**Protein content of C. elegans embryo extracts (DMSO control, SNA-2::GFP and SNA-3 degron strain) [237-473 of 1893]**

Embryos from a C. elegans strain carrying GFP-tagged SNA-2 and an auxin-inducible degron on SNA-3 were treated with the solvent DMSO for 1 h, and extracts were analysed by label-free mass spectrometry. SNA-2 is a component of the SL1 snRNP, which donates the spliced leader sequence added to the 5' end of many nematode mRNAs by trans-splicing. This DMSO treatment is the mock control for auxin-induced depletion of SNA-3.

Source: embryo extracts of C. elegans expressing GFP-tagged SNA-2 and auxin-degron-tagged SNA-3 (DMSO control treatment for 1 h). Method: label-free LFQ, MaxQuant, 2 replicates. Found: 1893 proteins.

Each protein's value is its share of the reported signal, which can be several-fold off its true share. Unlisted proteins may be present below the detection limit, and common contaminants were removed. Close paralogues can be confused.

gene	description	amount (%)
rpn-7	26S proteasome non-ATPase regulatory subunit 6	0.077
cts-1	Probable citrate synthase, mitochondrial	0.076
rps-21	Small ribosomal subunit protein eS21	0.076
cgh-1	ATP-dependent RNA helicase cgh-1	0.076
rpt-2	Probable 26S proteasome regulatory subunit 4	0.076
pyr-1	Multifunctional protein pyr-1	0.075
gars-1	Glycine--tRNA ligase	0.075
tars-1	Threonine--tRNA ligase, cytoplasmic	0.074
rpn-13	Proteasomal ubiquitin receptor ADRM1 homolog	0.074
CELE_F56F11.4	AAA+ ATPase domain-containing protein	0.073
rpn-5	PCI domain-containing protein	0.073
tpp-2	Tripeptidyl-peptidase 2	0.073
sod-1	Superoxide dismutase [Cu-Zn]	0.072
rml-1	UTP--glucose-1-phosphate uridylyltransferase	0.072
rnr-2	Ribonucleoside-diphosphate reductase small chain	0.071
got-2.2	Aspartate aminotransferase	0.071
gmpr-1	GMP reductase	0.071
pars-1	proline--tRNA ligase	0.07
gln-6	glutamine synthetase	0.07
nars-1	Asparagine--tRNA ligase, cytoplasmic	0.069
CELE_F44E7.4	Insulin-degrading enzyme	0.069
smo-1	Small ubiquitin-related modifier	0.067
ttr-50	Transthyretin-like family protein	0.067
atp-2	ATP synthase subunit beta, mitochondrial	0.067
dpt-1	Dipeptidyl peptidase 3	0.066
hsp-4	Endoplasmic reticulum chaperone BiP homolog	0.066
snrp-200	U5 small nuclear ribonucleoprotein 200 kDa helicase	0.066
vha-13	V-type proton ATPase catalytic subunit A	0.066
mcm-7	DNA helicase	0.064
mars-1	Methionine--tRNA ligase, cytoplasmic	0.064
ret-1	Reticulon-like protein	0.064
adss-1	Adenylosuccinate synthetase	0.064
app-1	Xaa-Pro aminopeptidase app-1	0.063
cmd-1	Calmodulin	0.063
atp-1	ATP synthase subunit alpha, mitochondrial	0.063
fars-3	Phenylalanine--tRNA ligase beta subunit	0.062
let-92	Serine/threonine-protein phosphatase 2A catalytic subunit	0.062
eif-3.C	Eukaryotic translation initiation factor 3 subunit C	0.062
gpd-3/gpd-2	Glyceraldehyde-3-phosphate dehydrogenase 3	0.062
cars-1	Cysteine--tRNA ligase, cytoplasmic	0.061
hsp-3	Heat shock 70 kDa protein C	0.061
gpdh-2	Probable glycerol-3-phosphate dehydrogenase 2	0.061
C01G6.3	Lipoprotein	0.06
erfa-3	Tr-type G domain-containing protein	0.06
pbs-4	Proteasome subunit beta type-2	0.06
pbs-2	Proteasome subunit beta type	0.059
pbs-3	Proteasome subunit beta type-3	0.059
pbs-1	Proteasome subunit beta type	0.059
enpl-1	Endoplasmin homolog	0.058
noah-1	NOmpA Homolog (Drosophila nompA: no mechanoreceptor potential A)	0.058
rad-23	UV excision repair protein RAD23	0.058
rpl-37A	Large ribosomal subunit protein eL43	0.057
kars-1	Lysine--tRNA ligase	0.057
ssb-1	Lupus La protein	0.057
pgm-2	Phosphoglucomutase-2	0.057
wars-1	Tryptophan--tRNA ligase, cytoplasmic	0.056
CELE_Y22D7AL.10	10 kDa heat shock protein, mitochondrial	0.056
eif-4a3	RNA helicase	0.056
rars-1	Probable arginine--tRNA ligase, cytoplasmic	0.056
nmt-1	Probable glycylpeptide N-tetradecanoyltransferase	0.055
F27D4.1	Probable electron transfer flavoprotein subunit alpha, mitochondrial	0.054
cey-4	CSD domain-containing protein	0.054
eif-2alpha	Eukaryotic translation initiation factor 2 subunit 1	0.053
rpt-1	26S proteasome regulatory subunit 7	0.053
gsp-2	Serine/threonine-protein phosphatase PP1-beta	0.053
ddx-17	RNA helicase	0.053
nmy-2	Myosin-11	0.052
iars-1	Isoleucine--tRNA ligase, cytoplasmic	0.052
daf-41	Co-chaperone protein daf-41	0.052
cif-1	COP9/Signalosome and eIF3 complex-shared subunit 1	0.052
zwl-1	Protein zwilch homolog	0.052
cpz-1	Cathepsin Z-1	0.051
rsp-3	Probable splicing factor, arginine/serine-rich 3	0.051
tald-1	Transaldolase	0.051
rpt-4	Probable 26S proteasome regulatory subunit 10B	0.051
ctps-1	CTP synthase	0.051
his-3	Histone H2A	0.051
rpn-11	26S proteasome non-ATPase regulatory subunit 14	0.05
gsy-1	Glycogen [starch] synthase	0.05
qars-1	Probable glutamine--tRNA ligase	0.05
kin-3	Casein kinase II subunit alpha	0.049
prdx-3	Probable peroxiredoxin prdx-3	0.049
htz-1	Histone H2A.V	0.049
pgm-1	phosphoglucomutase (alpha-D-glucose-1,6-bisphosphate-dependent)	0.049
rod-1	Kinetochore-associated protein rod-1	0.049
clec-91	C-type lectin domain-containing protein 91	0.048
hrpa-1	Heterogeneous nuclear ribonucleoprotein A1	0.048
alg-2	Protein argonaute	0.048
lars-1	Leucine--tRNA ligase	0.048
hars-1	Histidine--tRNA ligase	0.048
rpt-5	26S protease regulatory subunit 6A	0.048
ahsa-1	Activator of Hsp90 ATPase AHSA1-like N-terminal domain-containing protein	0.047
prp-8	Pre-mRNA-splicing factor 8 homolog	0.047
dpf-5	acylaminoacyl-peptidase	0.047
spc-1	Spectrin alpha chain	0.046
erfa-1	Eukaryotic peptide chain release factor subunit 1	0.046
uba-2	SUMO-activating enzyme subunit uba-2	0.046
abcf-2	ABC transporter domain-containing protein	0.045
ctsa-1.1	Serine carboxypeptidase ctsa-1.1	0.045
wdr-4	tRNA (guanine-N(7)-)-methyltransferase non-catalytic subunit	0.045
rpn-12	26S proteasome non-ATPase regulatory subunit 8	0.044
acer-1	Acetyl-CoA hydrolase	0.044
CELE_Y55F3AM.13	FH2 domain-containing protein	0.043
rpn-6.1	Probable 26S proteasome regulatory subunit rpn-6.1	0.043
arf-1	ADP-ribosylation factor 1-like 2	0.043
CELE_T04A8.7	1,4-alpha-glucan branching enzyme	0.043
tbb-2	Tubulin beta-2 chain	0.043
rab-1	RAB family	0.043
F09E5.3	Putative deoxyribose-phosphate aldolase	0.042
sec-23	Protein transport protein SEC23	0.042
copg-1	Probable coatomer subunit gamma	0.042
C14C10.5	Proteasome activator complex subunit 4	0.042
eif-3.E	Eukaryotic translation initiation factor 3 subunit E	0.042
sgt-1	SGTA homodimerisation domain-containing protein	0.042
lbp-1/lbp-2	Fatty acid-binding protein homolog 1	0.042
nova-1	K Homology domain-containing protein	0.042
adh-5	Alcohol dehydrogenase class-3	0.042
lap-1	Leucine aminopeptidase 1	0.042
let-711	CCR4-NOT transcription complex subunit let-711	0.041
dld-1	Dihydrolipoyl dehydrogenase, mitochondrial	0.041
aipl-1	Anaphase-promoting complex subunit 4-like WD40 domain-containing protein	0.041
CELE_T02G5.7	Acetyl-CoA C-acetyltransferase	0.041
let-70	Ubiquitin-conjugating enzyme E2 2	0.04
etfb-1	Electron transfer flavoprotein subunit beta	0.04
npp-9	Nuclear Pore complex Protein	0.04
xpo-2	Exportin-2	0.04
laf-1	ATP-dependent RNA helicase laf-1	0.04
rpa-2	Replication protein A C-terminal domain-containing protein	0.039
ufd-3	Ubiquitin fusion degradation protein 3 homolog	0.038
rps-29	Small ribosomal subunit protein uS14	0.038
eif-3.D	Eukaryotic translation initiation factor 3 subunit D	0.038
copb-1	Coatomer subunit beta	0.037
dao-2	Domain of unknown function DB domain-containing protein	0.037
usp-5	Ubiquitin carboxyl-terminal hydrolase	0.037
iffb-1	Eukaryotic translation initiation factor 5B	0.037
map-2	Methionine aminopeptidase 2	0.037
dlc-1	Dynein light chain 1, cytoplasmic	0.036
asp-4	Aspartic protease 4	0.036
lec-1	32 kDa beta-galactoside-binding lectin	0.036
czw-1	Centromere/kinetochore protein zw10 homolog	0.036
C32F10.8	alanine transaminase	0.036
copd-1	Probable coatomer subunit delta	0.036
mag-1	Protein mago nashi homolog	0.036
math-33	Ubiquitin carboxyl-terminal hydrolase 7	0.036
dcap-1	mRNA-decapping enzyme 1	0.036
pqn-59	Prion-like (glutamine/asparagine-rich) domain bearing protein pqn-59	0.035
acly-1	Probable ATP-citrate synthase	0.035
gpi-1	Glucose-6-phosphate isomerase	0.035
tfg-1	Protein tfg-1	0.035
pfd-5	Probable prefoldin subunit 5	0.035
sqd-1	RRM domain-containing protein	0.035
dhs-12	NAD(P)-binding protein	0.035
clu-1	Clustered mitochondria protein homolog	0.034
sar-1	Small COPII coat GTPase SAR1	0.034
ppm-1.A	Protein phosphatase ppm-1.A	0.034
zyg-9	Zygote defective protein 9	0.034
cav-1	Caveolin-1	0.034
eif-3.L	Eukaryotic translation initiation factor 3 subunit L	0.033
usp-4	Ubiquitin carboxyl-terminal hydrolase	0.033
eif-6	Eukaryotic translation initiation factor 6	0.033
sams-4/sams-3/sams-5	Probable S-adenosylmethionine synthase 4	0.033
eif-2A	Eukaryotic translation initiation factor 2A	0.032
eif-3.K	Eukaryotic translation initiation factor 3 subunit K	0.032
vha-10	Probable V-type proton ATPase subunit G	0.032
cyn-5	Peptidyl-prolyl cis-trans isomerase 5	0.032
mig-6	Papilin	0.032
acaa-2	3-ketoacyl-CoA thiolase, mitochondrial	0.032
ran-4	Probable nuclear transport factor 2	0.032
ubc-9	SUMO-conjugating enzyme UBC9	0.032
idha-1	Probable isocitrate dehydrogenase [NAD] subunit alpha, mitochondrial	0.032
ifg-1	MIF4G domain-containing protein	0.032
fum-1	Probable fumarate hydratase, mitochondrial	0.032
fars-1	phenylalanine--tRNA ligase	0.031
icl-1	Bifunctional glyoxylate cycle protein	0.031
cdc-37	Probable Hsp90 co-chaperone cdc37	0.031
acdh-3	Short/branched chain specific acyl-CoA dehydrogenase, mitochondrial	0.031
ipgm-1	2,3-bisphosphoglycerate-independent phosphoglycerate mutase	0.031
eftu-2	Tr-type G domain-containing protein	0.031
CELE_K08D12.3	CCHC-type domain-containing protein	0.031
ubh-4	Ubiquitin carboxyl-terminal hydrolase ubh-4	0.031
drp-1	Dynamin-1-like protein drp-1	0.031
tba-7	Tubulin alpha chain	0.031
ant-1.1	ADP/ATP translocase	0.031
tyms-1	Thymidylate synthase	0.031
car-1	Protein LSM14 homolog car-1	0.031
vps-13a	Vacuolar protein sorting-associated protein 13	0.031
snr-6	Probable small nuclear ribonucleoprotein E	0.03
acs-4	long-chain-fatty-acid--CoA ligase	0.03
clec-88	C-type lectin domain-containing protein 88	0.03
ima-3	Importin subunit alpha-3	0.03
mlc-5	Myosin-2 essential light chain	0.03
dnpp-1	Aspartyl aminopeptidase	0.03
plst-1	Calponin-homology (CH) domain-containing protein	0.029
pes-9	Peptidase M20 dimerisation domain-containing protein	0.029
eef-1G	Probable elongation factor 1-gamma	0.029
CELE_Y39G8B.1	NADP-dependent oxidoreductase domain-containing protein	0.029
noah-2	PAN domain protein	0.029
ech-1.2	Trifunctional enzyme subunit alpha, mitochondrial	0.029
T25B9.9	6-phosphogluconate dehydrogenase, decarboxylating	0.029
T28D9.1	Uncharacterized protein T28D9.1	0.028
pid-3	Protein pid-3	0.028
F40A3.3	Phosphatidylethanolamine-binding protein homolog F40A3.3	0.028
emb-4	Intron-binding protein aquarius	0.028
rpl-26	Large ribosomal subunit protein uL24	0.028
Y92H12BR.3	Uncharacterized protein Y92H12BR.3	0.028
ruvb-2	RuvB-like 2	0.028
cpi-2	Cystatin cpi-2	0.028
CELE_Y71F9AL.9	CUE domain-containing protein	0.027
maph-1.2	Microtubule-associated protein futsch	0.027
eif-3.I	Eukaryotic translation initiation factor 3 subunit I	0.027
pgl-1	Guanyl-specific ribonuclease pgl-1	0.027
csn-2	COP9 signalosome complex subunit 2	0.027
bub-3	Mitotic checkpoint protein bub-3	0.027
cyn-6	Peptidyl-prolyl cis-trans isomerase 6	0.027
ruvb-1	RuvB-like 1	0.026
acdh-7	Medium-chain specific acyl-CoA dehydrogenase, mitochondrial	0.026
eif-3.F	Eukaryotic translation initiation factor 3 subunit F	0.026
acbp-1	Acyl-CoA-binding protein homolog 1	0.026
djr-1.1	Glutathione-independent glyoxalase DJR-1.1	0.026
tofu-6	Embryonic developmental protein tofu-6	0.026
ntfc-1	Cytosolic purine 5'-nucleotidase	0.025
F33H2.3	Acidic leucine-rich nuclear phosphoprotein 32-related protein 1	0.025
npl-4.1/npl-4.2	Nuclear protein localization protein 4 homolog 1	0.025
pqn-27	Prion-like-(Q/N-rich)-domain-bearing protein	0.025
dnj-19	DNaJ domain (Prokaryotic heat shock protein)	0.025
txl-1	Thioredoxin-like protein	0.025
rpn-10	26S proteasome non-ATPase regulatory subunit 4	0.025
snr-2	Probable small nuclear ribonucleoprotein-associated protein B	0.025
CELE_Y37E3.17	Dimethylglycine dehydrogenase, mitochondrial	0.025
rme-1	Dynamin-type G domain-containing protein	0.025
cri-3	Conserved regulator of innate immunity protein 3	0.025
mcm-6	DNA replication licensing factor mcm-6	0.025
prmt-9	PRotein arginine MethylTransferase	0.025
ubxn-2	UBX domain-containing protein 2	0.025
gpd-4	Glyceraldehyde-3-phosphate dehydrogenase 4	0.024
prps-1	ribose-phosphate diphosphokinase	0.024
vha-8	V-type proton ATPase subunit E	0.024